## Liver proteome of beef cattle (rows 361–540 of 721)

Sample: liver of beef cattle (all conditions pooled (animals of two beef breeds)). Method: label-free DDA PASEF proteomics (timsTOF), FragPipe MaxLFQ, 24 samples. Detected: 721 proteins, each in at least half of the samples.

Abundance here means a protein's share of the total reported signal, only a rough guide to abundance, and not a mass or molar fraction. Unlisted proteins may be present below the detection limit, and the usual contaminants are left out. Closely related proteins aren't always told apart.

  Myeloid-derived growth factor (MYDGF) [P62248] | 0.028%
  Phosphoenolpyruvate carboxykinase, cytosolic [GTP] (PCK1) [Q8HYZ4] | 0.028%
  Cytochrome b-c1 complex subunit 6, mitochondrial (UQCRH) [P00126] | 0.028%, detected in 22 of 24
  Glucosamine-6-phosphate deaminase 1 (GNPDA1) [A4FV08] | 0.028%
  Copper transport protein ATOX1 (ATOX1) [Q3T0E0] | 0.028%
  Hepatoma-derived growth factor (HDGF) [Q9XSK7] | 0.027%
  Ferrochelatase, mitochondrial (FECH) [P22600] | 0.027%
  Thioredoxin reductase 1, cytoplasmic (TXNRD1) [O62768] | 0.027%
  Uridine 5'-monophosphate synthase (UMPS) [P31754] | 0.027%
  ATP synthase F(0) complex subunit e, mitochondrial (ATP5ME) [Q00361] | 0.027%
  Elongation factor 2 (EEF2) [Q3SYU2] | 0.027%
  UDP-glucose 4-epimerase (GALE) [Q3T105] | 0.027%
  NPC intracellular cholesterol transporter 2 (NPC2) [P79345] | 0.026%
  Spermine synthase (SMS) [Q3SZA5] | 0.026%
  Transgelin-2 (TAGLN2) [Q5E9F5] | 0.026%, detected in 20 of 24
  Transmembrane protein 14C (TMEM14C) [Q3ZCI1] | 0.026%, detected in 23 of 24
  Cytochrome b-c1 complex subunit 8 (UQCRQ) [P13271] | 0.026%, detected in 23 of 24
  2-amino-3-carboxymuconate-6-semialdehyde decarboxylase (ACMSD) [Q0II68] | 0.026%
  Prosaposin (PSAP) [P26779] | 0.026%
  Apolipoprotein C-III (APOC3) [P19035] | 0.026%
  RNA-splicing ligase RtcB homolog (RTCB) [Q5E9T9] | 0.026%
  Peptidoglycan recognition protein 1 (PGLYRP1) [Q8SPP7] | 0.025%
  Putative phospholipase B-like 2 (PLBD2) [Q2KIY5] | 0.025%
  Prostaglandin E synthase 2 (PTGES2) [Q66LN0] | 0.025%
  Cytochrome c oxidase subunit 4 isoform 1, mitochondrial (COX4I1) [P00423] | 0.025%, detected in 21 of 24
  Citrate synthase, mitochondrial (CS) [Q29RK1] | 0.024%
  Protein NDRG2 (NDRG2) [Q3ZBA8] | 0.024%, detected in 22 of 24
  Cytochrome b-c1 complex subunit 7 (UQCRB) [P00129] | 0.024%, detected in 23 of 24
  Cofilin-1 (CFL1) [Q5E9F7] | 0.024%
  Phenylalanine-4-hydroxylase (PAH) [Q2KIH7] | 0.024%
  U6 snRNA-associated Sm-like protein LSm4 (LSM4) [Q3ZBK6] | 0.024%
  Xaa-Pro aminopeptidase 1 (XPNPEP1) [Q1JPJ2] | 0.024%
  Serpin A3-3 (SERPINA3-3) [Q3ZEJ6] | 0.024%
  Small ribosomal subunit protein eS12 (RPS12) [Q76I81] | 0.023%
  Methylmalonyl-CoA epimerase, mitochondrial (MCEE) [Q2KIZ3] | 0.023%
  C4b-binding protein alpha chain (C4BPA) [Q28065] | 0.023%, detected in 22 of 24
  Sulfotransferase 1A1 (SULT1A1) [P50227] | 0.023%
  Signal recognition particle 19 kDa protein (SRP19) [Q3ZBG7] | 0.023%
  Histone-binding protein RBBP4 (RBBP4) [Q3MHL3] | 0.023%
  Protein archease (ZBTB8OS) [Q2YDE7] | 0.023%, detected in 23 of 24
  Carnitine O-palmitoyltransferase 2, mitochondrial (CPT2) [Q2KJB7] | 0.023%
  Acyl-protein thioesterase 1 (LYPLA1) [Q3MHR0] | 0.023%, detected in 23 of 24
  Eukaryotic translation initiation factor 6 (EIF6) [Q9TU47] | 0.023%
  Thialysine N-epsilon-acetyltransferase (SAT2) [Q7PCJ8] | 0.022%
  Large ribosomal subunit protein uL1 (RPL10A) [Q5E9E6] | 0.022%, detected in 18 of 24
  ATPase inhibitor, mitochondrial (ATP5IF1) [P01096] | 0.022%, detected in 19 of 24
  Pyruvate dehydrogenase E1 component subunit beta, mitochondrial (PDHB) [P11966] | 0.022%
  Complement factor B (CFB) [P81187] | 0.022%
  Protein S100-A2 (S100A2) [P10462] | 0.022%, detected in 19 of 24
  Succinate--CoA ligase [ADP/GDP-forming] subunit alpha, mitochondrial (SUCLG1) [Q58DR8] | 0.022%, detected in 22 of 24
  Lysosomal protective protein (CTSA) [Q3MI05] | 0.022%
  Heat shock protein HSP 90-alpha (HSP90AA1) [Q76LV2] | 0.021%
  Molybdenum cofactor sulfurase (MOCOS) [Q9N0E7] | 0.021%
  D-2-hydroxyglutarate dehydrogenase, mitochondrial (D2HGDH) [Q1JPD3] | 0.021%, detected in 23 of 24
  Adapter SH3BGRL (SH3BGRL) [Q58DU7] | 0.021%
  Selenocysteine lyase (SCLY) [A2VDS1] | 0.02%
  Gamma-glutamylaminecyclotransferase (GGACT) [Q0VFX9] | 0.02%, detected in 20 of 24
  Histidine--tRNA ligase, cytoplasmic (HARS1) [Q2KI84] | 0.02%
  Bis(monoacylglycero)phosphate synthase CLN5 (CLN5) [Q1ZYR0] | 0.02%
  Alpha-actinin-1 (ACTN1) [Q3B7N2] | 0.02%, detected in 23 of 24
  Cytochrome c oxidase subunit 5A, mitochondrial (COX5A) [P00426] | 0.02%, detected in 22 of 24
  Small ribosomal subunit protein eS28 (RPS28) [Q56JX6] | 0.02%, detected in 21 of 24
  Rab GDP dissociation inhibitor beta (GDI2) [P50397] | 0.019%, detected in 23 of 24
  Galactokinase (GALK1) [A6H768] | 0.019%, detected in 23 of 24
  N-acetylglucosamine-6-sulfatase (GNS) [Q1LZH9] | 0.019%
  Complement factor H (CFH) [Q28085] | 0.019%, detected in 22 of 24
  Cell division control protein 42 homolog (CDC42) [Q2KJ93] | 0.019%, detected in 22 of 24
  Apolipoprotein A-II (APOA2) [P81644] | 0.019%
  Gamma-glutamyl hydrolase (GGH) [A7YWG4] | 0.019%
  Calcyclin-binding protein (CACYBP) [Q3T168] | 0.019%
  Coatomer subunit beta' (COPB2) [P35605] | 0.019%
  Corrinoid adenosyltransferase MMAB (MMAB) [Q58D49] | 0.019%
  Small ribosomal subunit protein eS8 (RPS8) [Q5E958] | 0.019%
  Sterol-4-alpha-carboxylate 3-dehydrogenase, decarboxylating (NSDHL) [Q3ZBE9] | 0.018%, detected in 21 of 24
  Microsomal glutathione S-transferase 2 (MGST2) [Q2KJG4] | 0.018%, detected in 21 of 24
  Palmitoyl-protein thioesterase ABHD10, mitochondrial (ABHD10) [Q5E9H9] | 0.018%
  Small nuclear ribonucleoprotein E (SNRPE) [A4FUI2] | 0.018%, detected in 21 of 24
  Cytochrome b-c1 complex subunit Rieske, mitochondrial (UQCRFS1) [P13272] | 0.018%, detected in 20 of 24
  Tubulin alpha-1D chain (TUBA1D) [Q2HJ86] | 0.018%, detected in 23 of 24
  Serum amyloid P-component (APCS) [Q3T004] | 0.018%, detected in 22 of 24
  Serine-threonine kinase receptor-associated protein (STRAP) [Q5E959] | 0.018%
  Very-long-chain (3R)-3-hydroxyacyl-CoA dehydratase 3 (HACD3) [A7YY55] | 0.018%
  Isochorismatase domain-containing protein 1 (ISOC1) [A6QLY4] | 0.018%, detected in 21 of 24
  L-gulonolactone oxidase (GULO) [Q3ZC33] | 0.018%, detected in 22 of 24
  Cytochrome b-c1 complex subunit 9 (UQCR10) [P00130] | 0.018%, detected in 20 of 24
  Actin-related protein 2/3 complex subunit 3 (ARPC3) [Q3T035] | 0.018%, detected in 22 of 24
  Coatomer subunit delta (ARCN1) [P53619] | 0.018%, detected in 23 of 24
  Platelet-activating factor acetylhydrolase IB subunit alpha2 (PAFAH1B2P68402) [P68401] | 0.018%, detected in 21 of 24
  Proteasomal ATPase-associated factor 1 (PAAF1) [Q148I1] | 0.018%
  Casein kinase II subunit alpha (CSNK2A1) [P68399] | 0.017%, detected in 21 of 24
  Cation-dependent mannose-6-phosphate receptor (M6PR) [P11456] | 0.017%, detected in 19 of 24
  Flavin-containing monooxygenase 3 (FMO3) [Q8HYJ9] | 0.017%, detected in 21 of 24
  Large ribosomal subunit protein P1 (RPLP1) [Q56K14] | 0.017%, detected in 19 of 24
  Phosphoribosyl pyrophosphate synthase-associated protein 1 (PRPSAP1) [Q08DW2] | 0.017%
  Aldo-keto reductase family 1 member B1 (AKR1B1) [P16116] | 0.017%
  Inter-alpha-trypsin inhibitor heavy chain H4 (ITIH4) [Q3T052] | 0.017%
  Mitochondrial import inner membrane translocase subunit Tim8 A (TIMM8A) [Q3ZBS8] | 0.017%, detected in 21 of 24
  OCIA domain-containing protein 1 (Ociad1) [Q5E948] | 0.017%
  Ribonuclease 4 (RNASE4) [P15467] | 0.017%
  Sodium/potassium-transporting ATPase subunit alpha-1 (ATP1A1) [Q08DA1] | 0.017%, detected in 19 of 24
  Protein S100-A8 (S100A8) [P28782] | 0.017%
  Probable cytosolic iron-sulfur protein assembly protein CIAO1 (CIAO1) [Q32PJ6] | 0.017%
  Dolichyl-diphosphooligosaccharide--protein glycosyltransferase 48 kDa subunit (DDOST) [A6QPY0] | 0.017%, detected in 19 of 24
  Arylsulfatase A (ARSA) [Q08DD1] | 0.016%
  Small ribosomal subunit protein eS7 (RPS7) [A6H769] | 0.016%, detected in 21 of 24
  Stomatin-like protein 2, mitochondrial (STOML2) [Q32LL2] | 0.016%
  ATP-dependent Clp protease proteolytic subunit, mitochondrial (CLPP) [Q2KHU4] | 0.016%, detected in 23 of 24
  UMP-CMP kinase (CMPK1) [Q2KIW9] | 0.016%, detected in 18 of 24
  Superkiller complex protein 8 (SKIC8) [Q32LN7] | 0.016%
  Serine/threonine-protein phosphatase 2A 65 kDa regulatory subunit A alpha isoform (PPP2R1A) [Q32PI5] | 0.016%, detected in 21 of 24
  Methionine adenosyltransferase 2 subunit beta (MAT2B) [Q29RI9] | 0.016%
  Barrier-to-autointegration factor (BANF1) [P61283] | 0.016%, detected in 21 of 24
  PDZ and LIM domain protein 1 (PDLIM1) [Q5E9E1] | 0.016%, detected in 18 of 24
  Allograft inflammatory factor 1 (AIF1) [Q9BDK2] | 0.016%, detected in 18 of 24
  Protein HP-25 homolog 1 (Q2KIX7) | 0.016%, detected in 23 of 24
  6-phosphogluconolactonase (PGLS) [Q2TBQ8] | 0.016%, detected in 23 of 24
  Tubulin beta-5 chain (TUBB5) [Q2KJD0] | 0.016%, detected in 19 of 24
  Cytochrome P450 2E1 (CYP2E1) [O18963] | 0.016%, detected in 21 of 24
  Cyclic GMP-AMP phosphodiesterase SMPDL3A (SMPDL3A) [Q3ZC91] | 0.016%
  Tropomyosin alpha-3 chain (TPM3) [Q5KR47] | 0.016%, detected in 21 of 24
  14-3-3 protein beta/alpha (YWHAB) [P68250] | 0.016%, detected in 21 of 24
  Transmembrane emp24 domain-containing protein 10 (TMED10) [Q5E971] | 0.015%, detected in 20 of 24
  Organic anion transporter 7 (SLC22A9) [Q2KIV1] | 0.015%, detected in 22 of 24
  Gamma-interferon-inducible lysosomal thiol reductase (IFI30) [A6QPN6] | 0.015%, detected in 18 of 24
  Cytochrome c oxidase subunit 6A1, mitochondrial (COX6A1) [P13182] | 0.015%, detected in 19 of 24
  Transmembrane emp24 domain-containing protein 9 (TMED9) [Q3T133] | 0.015%, detected in 20 of 24
  Succinate--CoA ligase [GDP-forming] subunit beta, mitochondrial (SUCLG2) [Q3MHX5] | 0.015%
  Radixin (RDX) [Q32LP2] | 0.015%, detected in 22 of 24
  Tripeptidyl-peptidase 2 (TPP2) [A5PK39] | 0.015%, detected in 22 of 24
  Small ribosomal subunit protein eS21 (RPS21) [Q32PB8] | 0.015%, detected in 21 of 24
  Actin-related protein 2/3 complex subunit 2 (ARPC2) [Q3MHR7] | 0.015%, detected in 20 of 24
  Ubiquitin-conjugating enzyme E2 variant 1 (UBE2V1) [Q3SZ52] | 0.015%
  Lumican (LUM) [Q05443] | 0.015%, detected in 21 of 24
  Small ribosomal subunit protein eS25 (RPS25) [Q56JX5] | 0.015%, detected in 17 of 24
  Small ribosomal subunit protein uS8 (RPS15A) [Q76I82] | 0.015%, detected in 23 of 24
  Elongation factor 1-delta (EEF1D) [A5D989] | 0.015%, detected in 22 of 24
  Low molecular weight phosphotyrosine protein phosphatase (ACP1) [P11064] | 0.015%
  Elongation factor 1-gamma (EEF1G) [Q3SZV3] | 0.014%
  Queuosine 5'-phosphate N-glycosylase/hydrolase (QNG1) [Q1JP73] | 0.014%
  Proliferating cell nuclear antigen (PCNA) [Q3ZBW4] | 0.014%
  Nascent polypeptide-associated complex subunit alpha (NACA) [Q5E9A1] | 0.014%
  Ribose-5-phosphate isomerase (RPIA) [Q3T186] | 0.014%, detected in 23 of 24
  Lactotransferrin (LTF) [P24627] | 0.014%, detected in 21 of 24
  Kynurenine/alpha-aminoadipate aminotransferase, mitochondrial (AADAT) [Q5E9N4] | 0.014%, detected in 20 of 24
  Haloacid dehalogenase-like hydrolase domain-containing protein 2 (HDHD2) [Q3ZCH9] | 0.014%, detected in 20 of 24
  Deoxyribonuclease TATDN1 (TATDN1) [Q148G4] | 0.014%, detected in 23 of 24
  Dolichyl-diphosphooligosaccharide--protein glycosyltransferase subunit 2 (RPN2) [Q3SZI6] | 0.014%, detected in 23 of 24
  Transport and Golgi organization protein 1 homolog (MIA3) [Q0VC16] | 0.014%, detected in 23 of 24
  Small ribosomal subunit protein uS5 (RPS2) [O18789] | 0.013%, detected in 22 of 24
  Serine/threonine-protein phosphatase PP1-gamma catalytic subunit (PPP1CC) [P61287] | 0.013%
  Mitochondrial import receptor subunit TOM40 homolog (TOMM40) [Q1LZB5] | 0.013%, detected in 21 of 24
  Integrin beta-1 (ITGB1) [P53712] | 0.013%
  Acyl carrier protein, mitochondrial (NDUFAB1) [P52505] | 0.013%, detected in 23 of 24
  Small ribosomal subunit protein eS6 (RPS6) [Q5E995] | 0.013%, detected in 23 of 24
  Pyruvate dehydrogenase E1 component subunit alpha, somatic form, mitochondrial (PDHA1) [A7MB35] | 0.013%
  Thioredoxin-related transmembrane protein 1 (TMX1) [Q0Z7W6] | 0.013%, detected in 19 of 24
  Nuclear transport factor 2 (NUTF2) [Q32KP9] | 0.013%, detected in 22 of 24
  Ras-related protein Rap-1b (RAP1B) [P61223] | 0.013%, detected in 22 of 24
  Aspartyl aminopeptidase (DNPEP) [Q2HJH1] | 0.013%, detected in 19 of 24
  Small ribosomal subunit protein uS4 (RPS9) [A6QLG5] | 0.013%, detected in 22 of 24
  Dihydroorotate dehydrogenase (quinone), mitochondrial (DHODH) [Q5E9W3] | 0.013%, detected in 23 of 24
  Tubulin beta-4A chain (TUBB4A) [Q3ZBU7] | 0.013%, detected in 23 of 24
  U6 snRNA-associated Sm-like protein LSm8 (LSM8) [Q3ZCE0] | 0.013%, detected in 21 of 24
  Transmembrane protein 205 (TMEM205) [Q32L10] | 0.013%, detected in 22 of 24
  Small ribosomal subunit protein eS1 (RPS3A) [Q56JV9] | 0.013%, detected in 22 of 24
  Pyridoxal kinase (PDXK) [Q0II59] | 0.013%
  Stress-induced-phosphoprotein 1 (STIP1) [Q3ZBZ8] | 0.012%, detected in 23 of 24
  Peptidyl-prolyl cis-trans isomerase FKBP3 (FKBP3) [P26884] | 0.012%
  Protein-L-isoaspartate(D-aspartate) O-methyltransferase (PCMT1) [P15246] | 0.012%, detected in 18 of 24
  Palmitoyl-protein thioesterase 1 (PPT1) [P45478] | 0.012%, detected in 23 of 24
  Serine/threonine-protein phosphatase 2A catalytic subunit alpha isoform (PPP2CA) [P67774] | 0.012%
  Isoamyl acetate-hydrolyzing esterase 1 homolog (IAH1) [Q3SZ16] | 0.012%, detected in 22 of 24
  Pre-mRNA-processing factor 19 (PRPF19) [Q08E38] | 0.012%
  SEC14-like protein 2 (SEC14L2) [P58875] | 0.012%, detected in 21 of 24
  Selenide, water dikinase 1 (SEPHS1) [Q0VC82] | 0.012%
  Annexin A2 (ANXA2) [P04272] | 0.012%, detected in 22 of 24
  Eukaryotic initiation factor 4A-II (EIF4A2) [Q3SZ65] | 0.012%, detected in 18 of 24
  Trifunctional purine biosynthetic protein adenosine-3 (GART) [Q59A32] | 0.012%, detected in 17 of 24
  Aspartyl/asparaginyl beta-hydroxylase (ASPH) [Q28056] | 0.012%, detected in 23 of 24
  Glutathione S-transferase LANCL1 (LANCL1) [F1MVX2] | 0.012%, detected in 22 of 24